Nicalin (NCLN), Felis catus

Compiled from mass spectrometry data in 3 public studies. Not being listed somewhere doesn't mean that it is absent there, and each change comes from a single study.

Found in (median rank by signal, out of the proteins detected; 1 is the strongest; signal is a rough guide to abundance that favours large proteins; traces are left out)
• oocytes; #270 of 3200 (1 study)
• renal medulla; #1300 of 2400 (1 study)
• renal cortex; #1400 of 2600 (1 study)
• skeletal muscle; #1300 of 2100 (1 study)